== Protein HGH1 homolog (HGH1), Homo sapiens (entries 1 to 283 of 567) ==

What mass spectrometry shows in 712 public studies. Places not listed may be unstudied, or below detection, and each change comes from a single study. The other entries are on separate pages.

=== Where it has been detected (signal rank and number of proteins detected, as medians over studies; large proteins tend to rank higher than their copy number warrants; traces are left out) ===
  NCI-H660 cells  #940 of 9500 (1 study)
  olfactory neuroepithelial cells  #650 of 2900 (1 study)
  blood  #730 of 3400 (1 study)
  H460 cells  #1000 of 6500 (1 study)
  KG-1 cells  #1100 of 6000 (1 study)
  SKM-1 cells  #1100 of 6000 (1 study)
  jejunal enteroids  #1200 of 6700 (1 study)
  lymphoma cell lines  #1400 of 9100 (1 study)
  RKO cells  #1100 of 5600 (8 studies, middle half 960 to 2400)
  MV4-11 cells  #1200 of 6300 (6 studies, 890 to 1700)
  ME-1 cells  #1200 of 5800 (1 study)
  EOL-1 cells  #1200 of 5900 (1 study)
  UT-7 cells  #1300 of 5900 (1 study)
  cholangiocytes  #1400 of 7500 (1 study)
  OCI-AML2 cells  #1200 of 5200 (2 studies, 940 to 1500)
  diffuse intrinsic pontine glioma cells  #600 of 1200 (1 study)
  OVSAHO cells  #1200 of 5000 (1 study)
  HEK293A cells  #1200 of 4400 (1 study)
  SCaBER cells  #1300 of 5400 (1 study)
  RS4;11 cells  #1300 of 5800 (1 study)
  PL-21 cells  #1300 of 5700 (1 study)
  MOLM-13 cells  #1200 of 4800 (4 studies, 720 to 1800)
  OCI-AML5 cells  #1400 of 5900 (1 study)
  NCM460 cells  #680 of 1300 (1 study)
  KG-1a cells  #1400 of 6000 (1 study)
  Mast97 cells  #1800 of 8700 (1 study)
  HCT-15 cells  #1400 of 5900 (2 studies, 680 to 2200)
  SIG-M5 cells  #1500 of 5800 (1 study)
  SW1463 cells  #1800 of 8600 (1 study)
  HL-60 cells  #1500 of 5700 (3 studies, 1100 to 2200)
  KBM-7 cells  #1700 of 7500 (1 study)
  PC-3 cells  #1600 of 6400 (9 studies, middle half 1300 to 1900)
  aortic smooth muscle cells  #1500 of 5300 (1 study)
  HEL92.1.7 cells  #1600 of 5800 (1 study)
  prostate cancer cells  #1600 of 5800 (2 studies, 700 to 2500)
  LP-1 cells  #1900 of 8100 (1 study)
  MDA-MB-436 cells  #850 of 1600 (1 study)
  PLB-985 cells  #1600 of 5900 (1 study)
  UM-UC-3 cells  #1500 of 5200 (1 study)
  SK-BR-3 cells  #1600 of 5600 (3 studies, 1300 to 3300)
  MM6 cells  #1600 of 5900 (1 study)
  HEK293T cells (Homo sapiens with Severe acute respiratory syndrome coronavirus 2)  #1600 of 5200 (1 study)
  22Rv1 cells  #1600 of 5200 (7 studies, 740 to 2200)
  H441 cells  #1900 of 7700 (2 studies)
  KURAMOCHI cells  #1600 of 5100 (1 study)
  SaOS-2 cells  #1600 of 5400 (2 studies, 1500 to 1700)
  HEL cells  #1600 of 5500 (1 study)
  OV81.2 cells  #1900 of 7200 (1 study)
  1321N1 cells  #2300 of 11000 (1 study)
  Mono-Mac-6 cells  #1700 of 6000 (1 study)
  U1 cells (Homo sapiens with Human immunodeficiency virus 1)  #1800 of 6400 (1 study)
  UPMD2 cells  #1300 of 3200 (1 study)
  ES-2 cells  #1600 of 4800 (1 study)
  HMy2.C1R cells  #2000 of 7700 (1 study)
  ML-2 cells  #1800 of 5800 (1 study)
  K562 cells  #1800 of 5900 (22 studies, middle half 1500 to 2000)
  MAST109 cells  #2200 of 8700 (1 study)
  KMS-34 cells  #1600 of 4700 (1 study)
  jejunal mucosa  #1900 of 6400 (1 study)
  KCNR cells  #2200 of 8700 (1 study)
  A2780 cells  #1800 of 6100 (4 studies, 1500 to 2000)
  H4 neuroglioma cells  #1400 of 3500 (1 study)
  NIH:OVCAR-3 cells  #1700 of 4900 (1 study)
  H4 cells  #1700 of 5100 (1 study)
  Kasumi-1 cells  #1600 of 4500 (3 studies, 1400 to 1600)
  U937 cells  #1700 of 5400 (6 studies, 1300 to 3000)
  tumor interstitial fluid  #1100 of 2200 (1 study)
  LNCaP cells  #1900 of 6300 (5 studies, 1400 to 3900)
  HCC1937 cells  #1500 of 4100 (1 study)
  HCCLM3 cells  #1900 of 5800 (1 study)
  92-1 cells  #1300 of 2900 (1 study)
  EGI-1 cells  #1900 of 5800 (1 study)
  A549 cells (Homo sapiens with Human adenovirus C serotype 5)  #1800 of 5600 (1 study)
  MFM223 and MDA-MB-231 cells  #2000 of 6900 (1 study)
  VCaP cells  #2000 of 6300 (2 studies, 1900 to 2000)
  THP-1 cells (Homo sapiens with Semliki Forest virus)  #1700 of 4900 (1 study)
  SET-2 cells  #1900 of 5900 (1 study)
  TEX cells  #2000 of 6800 (1 study)
  SD-1 cells  #1900 of 5700 (1 study)
  OCI-AML3 cells  #1600 of 4300 (3 studies, 1200 to 2300)
  iPSC-derived macrophages  #2400 of 9100 (1 study)
  BJ-5ta cells  #2000 of 6400 (1 study)
  lung adenocarcinoma cells  #2100 of 7100 (2 studies, 960 to 3300)
  A549-ACE2 cells (Homo sapiens with Severe acute respiratory syndrome-related coronavirus)  #1900 of 5700 (1 study)
  DU145 cells  #2000 of 6200 (2 studies, 1800 to 2200)
  BT-474 cells  #1900 of 5800 (4 studies, 1500 to 3200)
  MM.1S cells  #1900 of 5600 (8 studies, middle half 1500 to 2300)
  sperm  #2100 of 6800 (2 studies, 1700 to 2500)
  MOLT-4 cells  #1900 of 5600 (2 studies, 1600 to 2200)
  cultured cancer cells  #2300 of 8300 (1 study)
  MEG-01 cells  #2200 of 7300 (2 studies, 1600 to 2800)
  SEM cells  #2300 of 8100 (1 study)
  EA.hy926 cells  #2300 of 7900 (2 studies, 1600 to 3000)
  SCC61 cells  #1500 of 3300 (1 study)
  143B cells  #1800 of 4500 (1 study)
  Hep3B2.1-7 cells  #2100 of 6600 (1 study)
  SeAx cells  #1500 of 3500 (1 study)
  OPM-2 cells  #2400 of 8100 (1 study)
  293T cells  #2300 of 7600 (1 study)
  skeletal muscle fibers  #1500 of 3200 (1 study)
  QBI-293 cells  #2200 of 7000 (1 study)
  293T cells (Homo sapiens with Severe acute respiratory syndrome coronavirus 2)  #2300 of 7600 (1 study)
  leukemic stem/progenitor cells  #2400 of 7800 (1 study)
  U251 cells  #2000 of 5400 (3 studies, 1100 to 2000)
  AsPC-1 cells  #2000 of 5300 (2 studies, 1800 to 2100)
  Huh7 cells  #2300 of 7400 (9 studies, middle half 1700 to 4300)
  A549 cells (Homo sapiens with Influenza B virus)  #2000 of 5300 (1 study)
  Jurkat cells  #2200 of 6700 (12 studies, middle half 1700 to 2400)
  mobilized peripheral blood CD34+ cells  #2500 of 8300 (1 study)
  prostate tumor orthograft (Homo sapiens with Mus musculus)  #1500 of 3000 (1 study)
  NCI-H23 cells  #2000 of 5400 (2 studies, 1100 to 2900)
  H1299 cells  #2300 of 7300 (3 studies, 1300 to 4500)
  AGS cells  #2000 of 5300 (3 studies, 1800 to 2200)
  A549-ACE2 cells  #2000 of 5400 (2 studies, 1900 to 2100)
  Ramos cells  #2100 of 5500 (4 studies, 1700 to 2200)
  HUVEC-CS cells  #2100 of 5900 (1 study)
  colorectal cancer organoids  #2200 of 6200 (1 study)
  hESC-derived organoids  #2400 of 7200 (1 study)
  Caki-1 cells  #1500 of 2800 (2 studies, 870 to 2100)
  LS1034 cells  #2500 of 7900 (1 study)
  A549-ACE2 cells (Homo sapiens with Severe acute respiratory syndrome coronavirus 2)  #2100 of 5400 (2 studies, 1900 to 2200)
  H9 embryonic stem cells  #1900 of 4600 (1 study)
  NB4 cells  #2200 of 6000 (1 study)
  liver sinusoidal endothelial cells  #2300 of 6800 (1 study)
  HAP1 cells  #2400 of 7100 (9 studies, middle half 2000 to 2600)
  A1847 cells  #1900 of 4400 (1 study)
  LS180 cells  #3000 of 11000 (1 study)
  Hs 766T cells  #1300 of 2100 (1 study)
  BE(2)-C cells  #2500 of 7400 (1 study)
  dermal microvascular endothelial cells  #2400 of 6700 (2 studies, 1600 to 3100)
  cancer cell lines  #2400 of 6900 (2 studies, 1700 to 3100)
  C1R cells  #1400 of 2200 (1 study)
  WPMY-1 cells  #1600 of 3100 (1 study)
  brain microvascular endothelial cells  #2000 of 4900 (5 studies, 2000 to 2500)
  THP-1 cells  #2000 of 4800 (14 studies, middle half 1800 to 2400)
  left ventricle  #2400 of 6700 (2 studies, 2000 to 2800)
  iPS cells  #2500 of 7100 (2 studies, 2400 to 2600)
  OE33 cells  #2000 of 4600 (2 studies, 1400 to 2500)
  ECRF24 cells  #1700 of 3300 (1 study)
  HaCaT cells  #2800 of 9000 (2 studies, 2700 to 2900)
  HEK293T cells  #2200 of 5700 (35 studies, middle half 1900 to 2700)
  1BR3-hTERT cells  #2500 of 7400 (1 study)
  HT-29 cells  #2600 of 7500 (5 studies, 1800 to 2900)
  BeWo b30 cells  #1900 of 4000 (1 study)
  U2OS cells  #2400 of 6700 (12 studies, middle half 2100 to 3000)
  HCT116 cells  #2200 of 5600 (28 studies, middle half 1900 to 2700)
  A375 cells  #2400 of 6200 (10 studies, middle half 1700 to 3000)
  HMC3 cells  #2700 of 8100 (2 studies, 2000 to 3400)
  JJN-3 cells  #2800 of 8400 (1 study)
  A549 cells (Homo sapiens with Severe acute respiratory syndrome coronavirus 2)  #2000 of 4500 (3 studies, 1900 to 2500)
  induced pluripotent stem cells  #2700 of 7700 (12 studies, middle half 2400 to 3300)
  coronary artery endothelial cells  #2100 of 4800 (2 studies, 1200 to 3000)
  A-498 cells  #2200 of 5300 (2 studies, 1900 to 2600)
  A549 cells  #2500 of 6700 (22 studies, middle half 2000 to 3200)
  A431 cells  #2700 of 7900 (3 studies, 2600 to 3700)
  CHME3 cells  #1900 of 3800 (1 study)
  AC16 cells (Homo sapiens with Severe acute respiratory syndrome coronavirus 2)  #2000 of 4400 (1 study)
  aortic endothelial cells  #2900 of 8600 (1 study)
  RC-K8 cells  #2800 of 7800 (1 study)
  AC16 cells  #2500 of 6500 (2 studies, 2100 to 2900)
  stem cell-derived islets  #2100 of 4700 (1 study)
  H1944 cells  #1600 of 2700 (1 study)
  THP-1 macrophages  #2300 of 5500 (5 studies, 2000 to 4300)
  teratoma  #1800 of 3400 (1 study)
  Panc-1 cells  #2600 of 6600 (5 studies, 2300 to 3100)
  neural stem cells  #2900 of 8400 (2 studies, 2200 to 3600)
  PSN1 cells  #3000 of 8900 (1 study)
  BT-549 cells  #2400 of 5900 (4 studies, 1800 to 4300)
  U-87 MG cells  #2700 of 7400 (3 studies, 1600 to 2800)
  SNU-423 cells  #2600 of 6600 (1 study)
  synovial fibroblasts  #2500 of 6000 (1 study)
  breast tumor  #2200 of 4900 (3 studies, 2100 to 2900)
  HGEK-16 gingival keratinocytes (Homo sapiens with Aggregatibacter actinomycetemcomitans)  #1900 of 3300 (1 study)
  MCF7 and T47D cells  #2800 of 7400 (1 study)
  MelJuSo cells  #2700 of 6700 (1 study)
  MDA-MB-231 cells  #2600 of 6200 (17 studies, middle half 2400 to 3300)
  monocyte-derived macrophages  #2500 of 5800 (4 studies, 1000 to 4300)
  Burkitt lymphoma tumor  #2300 of 4900 (1 study)
  DLD-1 cells  #2100 of 4200 (8 studies, middle half 2000 to 2200)
  telencephalic organoids  #2500 of 5900 (1 study)
  skin organoid epidermis  #2800 of 7100 (1 study)
  CD34+ hematopoietic stem/progenitor cells  #2800 of 7000 (1 study)
  SK-MEL-2 cells  #2700 of 6600 (1 study)
  LS174T cells  #2000 of 3500 (1 study)
  EBC-1 cells  #2400 of 5000 (2 studies, 1600 to 3100)
  HGEK-16 gingival keratinocytes  #1900 of 3100 (1 study)
  MCF-7 cells  #2700 of 6400 (21 studies, middle half 2100 to 3300)
  MCF7-TR cells  #1900 of 3100 (1 study)
  hepatocytes  #2100 of 4100 (5 studies, 1700 to 2800)
  Huh7 cells (Homo sapiens with Severe acute respiratory syndrome coronavirus 2)  #2600 of 5900 (2 studies, 2400 to 2700)
  HEK293 Flp-In cells  #3100 of 8400 (1 study)
  HGEK-16 gingival keratinocytes (Homo sapiens with Aggregatibacter aphrophilus with Aggregatibacter actinomycetemcomitans)  #2000 of 3300 (1 study)
  cervical squamous cell carcinoma cells  #2700 of 6300 (1 study)
  skeletal muscle  #2300 of 4600 (2 studies, 2300 to 2400)
  T24 cells  #2600 of 5700 (3 studies, 840 to 2700)
  jejunal enterocytes  #2700 of 6200 (1 study)
  HGEK-16 gingival keratinocytes (Homo sapiens with Aggregatibacter aphrophilus)  #2000 of 3300 (1 study)
  SK-MEL-28 cells  #3500 of 11000 (1 study)
  SKOV3-IP1 cells  #2700 of 6300 (1 study)
  OCI-Ly1 cells  #3000 of 7900 (1 study)
  iPSC-derived myoblasts  #2600 of 5700 (1 study)
  GSC456 glioblastoma stem cells  #2900 of 7000 (1 study)
  MIA PaCa-2 cells  #2700 of 6100 (6 studies, 1800 to 4100)
  HEK293 cells  #2800 of 6800 (35 studies, middle half 2100 to 3400)
  brain endothelial cells  #3200 of 8500 (1 study)
  low-grade serous ovarian carcinoma cell lines  #2500 of 5500 (1 study)
  HT-1080 cells  #3100 of 8200 (3 studies, 2200 to 3200)
  SNU-C5 cells (Homo sapiens with Escherichia coli)  #3300 of 9100 (1 study)
  PNT1A cells  #2500 of 5300 (1 study)
  acute myeloid leukemia cells  #2300 of 4300 (1 study)
  CaOV3 cells  #2500 of 5000 (1 study)
  UPMM3 cells  #2000 of 3200 (1 study)
  T47D cells  #2600 of 5600 (5 studies, 1800 to 3900)
  cancer-associated fibroblasts  #2900 of 6700 (2 studies, 2400 to 3300)
  cultured breast cell line  #2900 of 6900 (1 study)
  NCI-H1568 cells  #3000 of 7200 (1 study)
  MDA-MB-415 cells  #2200 of 4000 (1 study)
  SW48 cells  #2000 of 3400 (1 study)
  H226 cells  #2000 of 3100 (1 study)
  IMR-90 cells  #3000 of 7500 (1 study)
  Ewing sarcoma cells  #3000 of 7300 (1 study)
  AML cells  #2700 of 5800 (4 studies, 1500 to 2800)
  RPE1 cells  #2500 of 5100 (2 studies, 1600 to 3400)
  lung endothelial cells  #3300 of 8500 (1 study)
  Huh-7 Lunet cells  #1800 of 2700 (1 study)
  MO3.13 cells  #2000 of 3200 (1 study)
  pluripotent stem cells  #2700 of 5600 (1 study)
  Flp-In 293 cells  #3100 of 7700 (1 study)
  medulloblastoma  #3100 of 7700 (2 studies, 3000 to 3200)
  neural progenitor cells  #2900 of 6500 (2 studies, 2600 to 3200)
  SCC13 cells  #2400 of 4400 (1 study)
  granulosa cells  #2700 of 5700 (1 study)
  lymphoblastoid cells  #1900 of 2700 (1 study)
  medulloblastoma tumor  #3300 of 8300 (1 study)
  KGN cells  #2100 of 3500 (1 study)
  Calu-3 cells  #3100 of 7400 (2 studies, 2200 to 4000)
  bone marrow stromal stem cells  #2200 of 3700 (1 study)
  OVCAR-8 cells  #2900 of 6300 (2 studies, 2800 to 3000)
  kidney endothelial cells  #3400 of 8500 (1 study)
  bone marrow mesenchymal stromal cells  #2800 of 5800 (1 study)
  SNU-C5 cells  #3300 of 8000 (1 study)
  melanoma  #3100 of 7400 (2 studies, 2000 to 4300)
  KM12SM cells  #3000 of 6700 (1 study)
  ovarian tumor  #3300 of 8100 (2 studies)
  MD55A3 cells  #3200 of 7700 (1 study)
  A375R cells  #2800 of 5600 (1 study)
  hTERT RPE-1 cells  #3200 of 7800 (2 studies, 2800 to 3700)
  double-positive cells  #2800 of 5800 (1 study)
  Huh7 xenograft tumor (Homo sapiens with Mus musculus)  #2400 of 4400 (1 study)
  SK-MEL-147 cells  #3300 of 8000 (1 study)
  T-REx-293 cells  #3100 of 7100 (2 studies, 1600 to 4600)
  colon  #2800 of 5800 (2 studies, 2500 to 3100)
  iPSC-derived cardiomyocytes  #3000 of 6500 (3 studies, 2800 to 3400)
  pancreatic stellate cells  #2400 of 4200 (1 study)
  VL-17A cells  #2900 of 6100 (1 study)
  LM3 cells  #2700 of 5300 (1 study)
  head and neck squamous cell carcinoma tumor  #3600 of 9200 (1 study)
  bone marrow mesenchymal stem cells  #2300 of 4000 (1 study)
  keratinocytes  #2500 of 4600 (2 studies, 2100 to 2900)
  JHOC-5 cells  #3100 of 6900 (2 studies, 1800 to 4300)
  pancreas  #2700 of 5400 (2 studies, 1500 to 3900)
  KARPAS-45 cells  #2200 of 3400 (1 study)
  JeKo-1 cells  #2800 of 5500 (1 study)
  cortical organoids  #2800 of 5500 (2 studies, 2700 to 2800)
  hepatocyte spheroids  #2200 of 3700 (1 study)
  colon cancer cells  #2900 of 6100 (1 study)
  dermal fibroblasts  #2800 of 5400 (4 studies, 1700 to 3400)
  skin fibroblasts  #3200 of 7300 (2 studies, 2500 to 4000)
  HUVEC  #3500 of 8500 (3 studies, 3100 to 3600)
  NALM-6 cells  #3400 of 8100 (1 study)
  SH-SY5Y cells  #3300 of 7500 (11 studies, middle half 2400 to 4100)
  neurons  #2900 of 5800 (1 study)
  LNCaP AI cells  #3100 of 6700 (1 study)
  ALL-SIL cells  #2200 of 3300 (1 study)
  AMO-1 cells  #2800 of 5300 (1 study)
  KM12 cells  #3100 of 6700 (1 study)
  OE19 cells  #2200 of 3200 (1 study)
  RPMI-8226 cells  #3000 of 6200 (2 studies, 2400 to 3600)
  brainstem organoids  #2100 of 3000 (1 study)
  SK-OV-3 cells  #2700 of 4900 (2 studies, 2300 to 3000)
  iPSC-derived cardiomyocyte differentiation culture  #2500 of 4400 (1 study)
  Caco-2 cells  #3000 of 6000 (4 studies, 2400 to 3600)
  bronchoalveolar lavage fluid  #2600 of 4600 (1 study)